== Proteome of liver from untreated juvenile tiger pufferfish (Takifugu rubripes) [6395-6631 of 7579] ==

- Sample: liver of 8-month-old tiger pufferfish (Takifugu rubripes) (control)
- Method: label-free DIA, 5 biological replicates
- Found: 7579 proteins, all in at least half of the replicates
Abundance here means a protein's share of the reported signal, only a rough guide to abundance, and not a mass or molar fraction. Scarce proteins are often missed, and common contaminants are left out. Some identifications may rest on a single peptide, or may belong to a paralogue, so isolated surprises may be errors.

H2RSJ6 (C2 domain-containing protein): 3.5 ppm; LOC101062695 (mitogen-activated protein kinase) [A0A674MYN5]: 3.5 ppm; nus1 (ditrans,polycis-polyprenyl diphosphate synthase [(2E,6E)-farnesyldiphosphate specific]) [A0A674MGN0]: 3.5 ppm; LOC101071645 (Ribosomal protein S6 kinase) [H2TQW4]: 3.5 ppm; nup35 (Nucleoporin NUP53) [H2UGP0]: 3.5 ppm; tp53bp2 (Tumor protein p53 binding protein 2) [A0A674MFU5]: 3.5 ppm, seen in 4 of 5; A0A3B5K4M3 (SKICH domain-containing protein): 3.5 ppm, seen in 4 of 5; LOC101071677 (Ligand of Numb protein X 2-like) [A0A674MUY4]: 3.5 ppm; tuft1 (Tuftelin 1) [A0A3B5KH32]: 3.5 ppm; A0A674P024 (Protein inhibitor of activated STAT, 2): 3.5 ppm, seen in 4 of 5; WWP1 (HECT-type E3 ubiquitin transferase) [A0A674NUI9]: 3.5 ppm; LOC101070157 (NEDD4-binding protein 1-like) [H2SVK6]: 3.5 ppm; MON1B (Vacuolar fusion protein MON1 homolog) [H2UFD3]: 3.5 ppm; LOC101065292 (Chimaerin) [A0A674MBM8]: 3.5 ppm; tefm (Transcription elongation factor, mitochondrial) [A0A674MAZ1]: 3.5 ppm; A0A674N1E7 (Protein phosphatase 1 regulatory subunit 12B): 3.5 ppm; trim32 (RING-type E3 ubiquitin transferase) [A0A3B5KK03]: 3.5 ppm, seen in 3 of 5; ARHGEF18 (Rho/rac guanine nucleotide exchange factor (GEF) 18b) [H2U479]: 3.5 ppm; arhgef5 (DH domain-containing protein) [A0A3B5KLE8]: 3.5 ppm; brd9 (Bromodomain-containing protein 9) [A0A674N0W9]: 3.5 ppm; LOC101069300 (Integrator complex subunit 6-like) [A0A674MFL8]: 3.5 ppm, seen in 4 of 5; slain2 (Anaphase-promoting complex subunit 4) [H2UJE7]: 3.5 ppm, seen in 4 of 5; TDP1 (Tyrosyl-DNA phosphodiesterase 1) [A0A674MID9]: 3.5 ppm; tcp11l1 (T-complex 11 like 1) [A0A674MWI9]: 3.5 ppm; LOC101072423 (RNA binding protein, mRNA processing factor) [A0A674NU20]: 3.5 ppm, seen in 4 of 5; mospd1 (Motile sperm domain containing 1) [A0A674PM20]: 3.5 ppm.
A4KCG9 (Protocadherin 2A7): 3.5 ppm, seen in 4 of 5; rcor3 (REST corepressor 3) [A0A674NDA9]: 3.5 ppm; katnb1 (Katanin p80 WD40 repeat-containing subunit B1) [A0A3B5KJ34]: 3.5 ppm; MEF2C (Myocyte enhancer factor 2C) [A0A3B5KM28]: 3.5 ppm; LOC101069329 (KAT8 regulatory NSL complex subunit 3) [A0A674MTP9]: 3.5 ppm; A0A674MXD9 (Elastin): 3.5 ppm, seen in 3 of 5; wdcp (WD repeat and coiled-coil-containing protein) [A0A674PDF8]: 3.5 ppm; mlx (MAX dimerization protein MLX) [H2UKB4]: 3.5 ppm, seen in 4 of 5; klhl18 (Kelch-like family member 18) [H2T9S7]: 3.5 ppm; LOC101062777 (Lipase member H-like) [A0A6D2Y3Y7]: 3.4 ppm; DENND3 (DENN domain containing 3) [A0A674MEC7]: 3.4 ppm, seen in 4 of 5; A0A674MC47 (Mediator complex subunit 12): 3.4 ppm; tmem59 (Transmembrane protein 59) [H2TYA7]: 3.4 ppm; tnk1 (non-specific protein-tyrosine kinase) [H2TTQ8]: 3.4 ppm; ABHD15 (Protein ABHD15) [H2RKK3]: 3.4 ppm; LOC101066223 (Cytochrome b-c1 complex subunit 6) [A0A3B5KK05]: 3.4 ppm, seen in 4 of 5; LOC101073683 (Partitioning defective 6 homolog gamma) [A0A3B5K1J1]: 3.4 ppm, seen in 4 of 5; dram2 (DNA damage regulated autophagy modulator 2) [H2T521]: 3.4 ppm; wars2 (tryptophan--tRNA ligase) [A0A3B5KGY7]: 3.4 ppm, seen in 4 of 5; LOC101069547 (Metabotropic glutamate receptor 8) [A0A674NZB1]: 3.4 ppm, seen in 3 of 5; LOC101076087 (Transmembrane protein 168-A) [H2RZ25]: 3.4 ppm; A0A674MQQ9 (Tissue factor): 3.4 ppm; H2TDZ2 (Galectin): 3.4 ppm, seen in 3 of 5; paxneb (Elongator complex protein 4) [H2SZ22]: 3.4 ppm, seen in 4 of 5; LOC101074108 (Laminin subunit beta-2) [A0A674M9B9]: 3.4 ppm; LOC101066144 (Heme-binding protein 1-like) [A0A3B5KHZ2]: 3.4 ppm, seen in 4 of 5.
A0A674N765 (Sushi domain-containing protein): 3.4 ppm, seen in 4 of 5; LOC101078060 (Alpha/beta hydrolase domain-containing protein 17B) [A0A674PHC2]: 3.4 ppm; hbae4 (Hemoglobin alpha embryonic-4) [A0A674P3C6]: 3.4 ppm, seen in 3 of 5; slc25a19 (Mitochondrial thiamine pyrophosphate carrier) [H2TR90]: 3.4 ppm; HERC1 (HECT and RLD domain containing E3 ubiquitin protein ligase family member 1) [A0A674MEK1]: 3.4 ppm; map3k7 (Mitogen-activated protein kinase kinase kinase 7) [A0A674N919]: 3.4 ppm; dcaf6 (DDB1 and CUL4 associated factor 6) [A0A674MQF7]: 3.4 ppm, seen in 4 of 5; fli1 (Fli-1 proto-oncogene, ETS transcription factor) [A0A3B5K026]: 3.4 ppm, seen in 4 of 5; tbc1d10b (TBC1 domain family member 10B) [A0A674N4K9]: 3.4 ppm; A0A674MCU7 (glutaminase): 3.4 ppm, seen in 4 of 5; tmem39b (Transmembrane protein 39B) [A0A674N686]: 3.4 ppm; A0A674PG85 (Adaptor related protein complex 4 subunit beta 1): 3.4 ppm; hdac4 (Histone deacetylase) [A0A674MEA3]: 3.4 ppm; ttl (Tubulin--tyrosine ligase) [H2V8L4]: 3.4 ppm; LOC101067678 (Ras-related protein Rab-37) [A0A3B5KHW8]: 3.4 ppm, seen in 3 of 5; LOC101066253 (Protein FAM3A) [A0A674PEP8]: 3.4 ppm, seen in 4 of 5; CPSF7 (Cleavage and polyadenylation specific factor 7) [H2V519]: 3.4 ppm; gabpb2 (GA binding protein transcription factor subunit beta 2) [H2SG01]: 3.4 ppm; LOC101063692 (Phosphatidylinositol 3-kinase regulatory subunit gamma) [H2TP05]: 3.4 ppm, seen in 3 of 5; c21h12orf43 (Protein CUSTOS) [A0A3B5KF23]: 3.3 ppm, seen in 4 of 5; ap4m1 (AP-4 complex subunit mu-1) [A0A674MX47]: 3.3 ppm; H2TVY1 (Interferon regulatory factor 7): 3.3 ppm, seen in 3 of 5; agmo (Alkylglycerol monooxygenase) [A0A674P7H4]: 3.3 ppm; LOC101075537 (Inhibitor of apoptosis protein) [H2V3H0]: 3.3 ppm, seen in 4 of 5; usp30 (Ubiquitin carboxyl-terminal hydrolase) [H2UJS0]: 3.3 ppm; ints2 (Integrator complex subunit 2) [A0A3B5JZC0]: 3.3 ppm, seen in 4 of 5.
agtpbp1 (Cytosolic carboxypeptidase 1) [A0A674N0P8]: 3.3 ppm; tsen54 (TSEN54 tRNA splicing endonuclease subunit) [H2SC91]: 3.3 ppm; cav2 (Caveolin-2) [Q9YGM9]: 3.3 ppm; trappc6b (Trafficking protein particle complex 6b) [A0A674ML51]: 3.3 ppm; RAB11FIP2 (RAB11 family interacting protein 2) [A0A3B5KL90]: 3.3 ppm; cop1 (COP1 E3 ubiquitin ligase) [A0A674N7S9]: 3.3 ppm; dffa (DNA fragmentation factor subunit alpha) [A0A3B5K1X9]: 3.3 ppm; ARHGEF37 (Rho guanine nucleotide exchange factor 37) [H2S939]: 3.3 ppm, seen in 4 of 5; recql (ATP-dependent DNA helicase) [A0A3B5JZZ9]: 3.3 ppm; A0A674MU63 (Ig-like domain-containing protein): 3.3 ppm; LOC101061479 (Hexosyltransferase) [A0A3B5K167]: 3.3 ppm; A0A674ND01 (Calpain catalytic domain-containing protein): 3.3 ppm; LOC105416746 (Protein SON-like) [A0A3B5K730]: 3.3 ppm, seen in 4 of 5; tbpl2 (TATA box-binding protein-like 2) [Q6SJ94]: 3.3 ppm, seen in 3 of 5; A0A674NEC2 (Myocardial zonula adherens protein): 3.3 ppm; ADAP1 (ArfGAP with dual PH domains 1) [A0A674P0D7]: 3.3 ppm, seen in 3 of 5; LOC101072033 (D-beta-hydroxybutyrate dehydrogenase, mitochondrial-like) [H2TVE6]: 3.3 ppm, seen in 3 of 5; A0A674N9T0 (Phosphatidylinositol transfer protein, alpha a): 3.3 ppm; ing3 (Inhibitor of growth protein) [A0A3B5KM17]: 3.3 ppm, seen in 4 of 5; LOC101061121 (Multidrug and toxin extrusion protein) [A0A674MFV1]: 3.3 ppm, seen in 3 of 5; LOC101073766 (Tumor necrosis factor alpha-induced protein 8-like protein 1) [H2TXF8]: 3.3 ppm; A0A674NTH2 (Gamma-glutamyltransferase YwrD): 3.3 ppm, seen in 4 of 5; tamm41 (Phosphatidate cytidylyltransferase, mitochondrial) [H2S0L1]: 3.3 ppm; Sox6a (Transcription factor Sox6a) [A0A674M9T9]: 3.3 ppm, seen in 4 of 5; sgms1 (Phosphatidylcholine:ceramide cholinephosphotransferase 1) [H2TNP8]: 3.3 ppm; smc5 (Structural maintenance of chromosomes protein 5) [Q802R9]: 3.3 ppm.
dock4 (Dedicator of cytokinesis 4) [A0A674PAR4]: 3.3 ppm; A0A674NXN7 (NACHT domain-containing protein): 3.3 ppm; MRPL49 (Large ribosomal subunit protein mL49) [H2RY40]: 3.3 ppm; TMEM87B (Transmembrane protein 87B) [A0A674N908]: 3.3 ppm, seen in 4 of 5; LOC105416273 (Ceramide synthase 5-like) [A0A674NQR3]: 3.3 ppm, seen in 4 of 5; LOC101064673 (mitogen-activated protein kinase kinase) [A0A674MDY8]: 3.3 ppm, seen in 3 of 5; LOC101074085 (Spindlin-1-like) [A0A3B5K3E3]: 3.3 ppm; dcun1d3 (DCN1-like protein) [A0A3B5KH63]: 3.3 ppm; A0A674MAK7 (ArfGAP with dual PH domains 1): 3.3 ppm; ccdc97 (Coiled-coil domain containing 97) [A0A3B5KAC4]: 3.3 ppm, seen in 4 of 5; ythdf3 (YTH domain-containing family protein) [H2T4I3]: 3.3 ppm; A0A3B5K6L6 (Heat shock protein family A (Hsp70) member 1B): 3.3 ppm, seen in 3 of 5; edem1 (alpha-1,2-Mannosidase) [A0A674NA30]: 3.3 ppm; A0A674MW60 (Ig-like domain-containing protein): 3.3 ppm, seen in 3 of 5; tmtc4 (dolichyl-phosphate-mannose--protein mannosyltransferase) [A0A674NM29]: 3.3 ppm; A0A674P702 (Ssu-2 homolog): 3.3 ppm, seen in 3 of 5; osgepl1 (N(6)-L-threonylcarbamoyladenine synthase) [H2U594]: 3.2 ppm, seen in 4 of 5; pcf11 (PCF11 cleavage and polyadenylation factor subunit) [H2SDM4]: 3.2 ppm, seen in 4 of 5; rcor2 (REST corepressor 2) [A0A674MW73]: 3.2 ppm; phf10 (PHD finger protein 10) [H2T2B4]: 3.2 ppm; PRGFR1 (receptor protein-tyrosine kinase) [A0A674ML00]: 3.2 ppm; slc25a33 (Solute carrier family 25 member 33) [A0A674MFZ6]: 3.2 ppm, seen in 4 of 5; LOC101077656 (Uncharacterized LOC101077656) [A0A674NJ04]: 3.2 ppm; A0A674NGT5 (Thymocyte selection associated family member 2): 3.2 ppm; garem1 (GRB2 associated regulator of MAPK1 subtype 1) [H2SB83]: 3.2 ppm; LOC101070190 (Stress-activated protein kinase JNK) [A0A3B5KDV2]: 3.2 ppm, seen in 4 of 5.
rnf213 (Ring finger protein 213) [H2TJ11]: 3.2 ppm; hspb1 (Heat shock protein beta-1) [A0A674PKS4]: 3.2 ppm, seen in 4 of 5; banp (Protein BANP) [H2SGT1]: 3.2 ppm; setdb1 (SET domain bifurcated histone lysine methyltransferase 1) [A0A674MBA3]: 3.2 ppm, seen in 4 of 5; zfyve26 (Zinc finger FYVE domain-containing protein 26) [A0A3B5JUZ5]: 3.2 ppm; H2SSL4 (Chromosome 6 open reading frame 120): 3.2 ppm; A0A674P4F5 (C3H1-type domain-containing protein): 3.2 ppm; LOC101071884 (Uncharacterized LOC101071884) [A0A3B5KCE3]: 3.2 ppm; A0A674MT52 (Succinate dehydrogenase [ubiquinone] cytochrome b small subunit): 3.2 ppm, seen in 4 of 5; SRCAP (Snf2-related CREBBP activator protein) [H2TXI7]: 3.2 ppm; CHD9 (DNA helicase) [A0A674MSB1]: 3.2 ppm, seen in 4 of 5; A0A674N2G2 (PDZ domain-containing protein): 3.2 ppm; ccdc50 (Coiled-coil domain containing 50) [A0A3B5K4U7]: 3.2 ppm, seen in 3 of 5; si:ch211-201h21.5 (Si:ch211-201h21.5) [A0A674NXS8]: 3.2 ppm; cmtr2 (Cap-specific mRNA (nucleoside-2'-O-)-methyltransferase 2) [H2VAA5]: 3.2 ppm, seen in 4 of 5; A0A3B5KJH3 (Collagen beta(1-O)galactosyltransferase 2): 3.2 ppm, seen in 3 of 5; dvl2 (Dishevelled segment polarity protein 2) [H2UCB6]: 3.2 ppm, seen in 4 of 5; A0A674NTD2 (Ras-related protein Rab-8B): 3.2 ppm, seen in 4 of 5; ube3d (E3 ubiquitin-protein ligase E3D) [A0A674P602]: 3.2 ppm; atp13a2 (ATPase cation transporting 13A2) [H2SUA2]: 3.2 ppm, seen in 4 of 5; RPRD1A (Regulation of nuclear pre-mRNA domain containing 1B) [H2UH76]: 3.2 ppm; A0A674NKB3 (SHC SH2-domain binding protein 1): 3.2 ppm; rbms3 (RNA binding motif single stranded interacting protein 3) [A0A3B5KDX3]: 3.2 ppm, seen in 3 of 5; A0A674MIL7 (Pleckstrin homology-like domain, family B, member 2b): 3.2 ppm; A0A674MC60 (Uncharacterized protein): 3.2 ppm, seen in 3 of 5; NF1 (Neurofibromatosis type 1) [Q9YGV2]: 3.2 ppm.
dnajc4 (DnaJ heat shock protein family (Hsp40) member C4) [A0A6D2XIE3]: 3.1 ppm, seen in 3 of 5; LOC101065137 (Transporter) [A0A674MFW1]: 3.1 ppm, seen in 3 of 5; yeats2 (YEATS domain containing 2) [H2UGX3]: 3.1 ppm, seen in 4 of 5; LOC101079832 (TBC1 domain family member 20-like) [A0A3B5K1K4]: 3.1 ppm, seen in 4 of 5; slc35a1 (Solute carrier family 35 member A1) [A0A3B5KC84]: 3.1 ppm, seen in 3 of 5; ankrd49 (Ankyrin repeat domain 49) [A0A3B5K814]: 3.1 ppm; A0A674MPT5 (IKBKB interacting protein): 3.1 ppm, seen in 4 of 5; LOC101068078 (Anoctamin) [A0A674MJP5]: 3.1 ppm; ranbp10 (RAN binding protein 10) [A0A3B5KD73]: 3.1 ppm; slc25a16 (Solute carrier family 25 member 16) [H2UD72]: 3.1 ppm; LOC101067429 (Sorting nexin-18-like) [A0A3B5KHZ8]: 3.1 ppm, seen in 4 of 5; A0A674NWS0 (glucuronosyltransferase): 3.1 ppm, seen in 4 of 5; smarca4 (SWI/SNF related, matrix associated, actin dependent regulator of chromatin, subfamily a, member 4) [A0A674NIW0]: 3.1 ppm; WDR20 (WD repeat domain 20) [A0A674N0C3]: 3.1 ppm; LOC101066328 (Uncharacterized LOC101066328) [A0A3B5JZN3]: 3.1 ppm, seen in 4 of 5; A0A3B5JZR2 (Multiple inositol-polyphosphate phosphatase 1a): 3.1 ppm, seen in 3 of 5; LOC101076770 (Disabled homolog 2-interacting protein-like) [H2S7I9]: 3.1 ppm, seen in 4 of 5; fam126b (Family with sequence similarity 126 member B) [A0A674NDK0]: 3.1 ppm; srebf2 (Sterol regulatory element-binding protein 2) [A0A674P2Y0]: 3.1 ppm; fpgt (Fucose-1-phosphate guanylyltransferase) [H2V794]: 3.1 ppm; ARID4A (AT rich interactive domain 4A (RBP1-like)) [H2T9V2]: 3.1 ppm; lmtk2 (Lemur tyrosine kinase 2) [H2TL14]: 3.1 ppm; PTPN21 (Tyrosine-protein phosphatase non-receptor type) [A0A674N3X7]: 3.1 ppm; rbp1 (Retinol binding protein 1) [H2RL96]: 3.1 ppm, seen in 3 of 5; A0A674MLY0 (RNA helicase): 3.1 ppm, seen in 3 of 5; PDZD8 (PDZ domain containing 8) [A0A3B5K082]: 3.1 ppm, seen in 4 of 5.
hira (Protein HIRA) [O42611]: 3.1 ppm; A0A3B5KKQ2 (Cyclin T2a): 3.1 ppm; COL14A1 (Collagen type XIV alpha 1 chain) [A0A674MSG6]: 3.1 ppm, seen in 4 of 5; ERMP1 (Endoplasmic reticulum metallopeptidase 1) [A0A674P9J2]: 3.1 ppm, seen in 4 of 5; kctd10 (Potassium channel tetramerization domain containing 10) [A0A3B5KIC2]: 3.1 ppm; ccm2 (CCM2 scaffold protein) [A0A674MLL1]: 3.1 ppm; slc35f6 (Solute carrier family 35 member F6) [H2SWT3]: 3.1 ppm, seen in 3 of 5; A0A3B5K957 (Ig-like domain-containing protein): 3.1 ppm, seen in 3 of 5; A0A674MNV5 (Tetratricopeptide repeat domain 7B): 3.1 ppm; H2UF66 (Cytochrome P450, family 1, subfamily C, polypeptide 1): 3.1 ppm, seen in 3 of 5; FBXO21 (F-box protein 21) [H2UYG8]: 3.1 ppm, seen in 4 of 5; NCDN (Neurochondrin) [H2TDL3]: 3.1 ppm; RFX1 (Regulatory factor X, 1b (influences HLA class II expression)) [A0A674NEJ4]: 3 ppm; LOC101073704 (Angiopoietin-related protein 2) [H2TF89]: 3 ppm; LOC101063003 (DNA (cytosine-5-)-methyltransferase) [A0A3B5KCN5]: 3 ppm; nudt22 (Nudix hydrolase 22) [A0A3B5K672]: 3 ppm; Plekha8b (Pleckstrin homology domain-containing family A member 8) [A0A674PEL3]: 3 ppm; CPS1 (carbamoyl-phosphate synthase (ammonia)) [A0A3B5KCV5]: 3 ppm; bola3 (BolA family member 3) [A0A3B5KLD9]: 3 ppm, seen in 4 of 5; FADS6 (Fatty acid desaturase 6-like) [H2SGJ4]: 3 ppm, seen in 3 of 5; Q6IMH3 (Interleukin-18): 3 ppm; myo5b (Myosin VB) [H2S990]: 3 ppm; nudt15 (Nudix hydrolase 15) [A0A3B5K9H9]: 3 ppm, seen in 3 of 5; tubgcp3 (Tubulin gamma complex associated protein 3) [H2V5A1]: 3 ppm, seen in 4 of 5; A0A674NUJ2 (NACHT domain-containing protein): 3 ppm; mapkapk5 (non-specific serine/threonine protein kinase) [A0A3B5K0L1]: 3 ppm, seen in 3 of 5.
sbno2 (Strawberry notch homolog 2) [A0A674MPL8]: 3 ppm; luzp1 (Leucine zipper protein 1) [A0A3B5KHX4]: 3 ppm; LOC101066890 (Tubulin-specific chaperone cofactor E-like protein) [H2U376]: 3 ppm; LOC101064190 ([histone H3]-lysine(4) N-methyltransferase) [H2UFS9]: 3 ppm; LOC101071908 (fructose-2,6-bisphosphate 2-phosphatase) [H2TSZ3]: 3 ppm; yif1b (Protein YIF1) [H2S3R9]: 3 ppm, seen in 3 of 5; casp9 (Caspase 9) [H2V832]: 3 ppm, seen in 4 of 5; A0A674MGC1 (non-specific serine/threonine protein kinase): 3 ppm; A0A674MGG2 (Folliculin): 3 ppm; TMLHE (Trimethyllysine dioxygenase, mitochondrial) [H2SPE6]: 3 ppm, seen in 4 of 5; ABCD2 (ATP-binding cassette sub-family D member 2) [A0A674N1U4]: 3 ppm; pllp (Plasmolipin) [H2T7G6]: 3 ppm; LOC101073324 (DNA-directed RNA polymerase subunit) [H2SAS7]: 3 ppm, seen in 3 of 5; tspan7 (Tetraspanin) [H2TGZ8]: 3 ppm, seen in 4 of 5; eml1 (EMAP like 1) [A0A674MR57]: 3 ppm; hdac8 (Histone deacetylase 8) [A0A3B5K0Q7]: 3 ppm; prph (Peripherin) [H2VDL2]: 3 ppm, seen in 4 of 5; plpp6 (Polyisoprenoid diphosphate/phosphate phosphohydrolase PLPP6) [H2UZE8]: 3 ppm; snx15 (Sorting nexin 15) [H2US47]: 3 ppm; azi2 (5-azacytidine induced 2) [A0A674ML49]: 3 ppm; SRBD1 (S1 RNA binding domain 1) [A0A3B5K9P8]: 3 ppm, seen in 3 of 5; WDR37 (WD repeat-containing protein 37) [H2S6V8]: 3 ppm; LOC101061147 (C1q domain-containing protein) [A0A3B5KCR1]: 3 ppm, seen in 4 of 5; itgb4 (Integrin beta) [A0A674NLC4]: 3 ppm; LOC101074730 (Phosphatidylinositol 3,4,5-trisphosphate 3-phosphatase TPTE2-like) [H2TT08]: 3 ppm, seen in 4 of 5; A0A674P890 (C2 domain-containing protein): 3 ppm, seen in 3 of 5.
gipc1 (GIPC PDZ domain containing family member 1) [A0A3B5K2X1]: 3 ppm; dcp1a (5'-(N(7)-methylguanosine 5'-triphospho)-[mRNA] hydrolase) [H2S6N6]: 3 ppm, seen in 3 of 5; H2S2I2 (Mucolipin 1a): 2.9 ppm, seen in 3 of 5.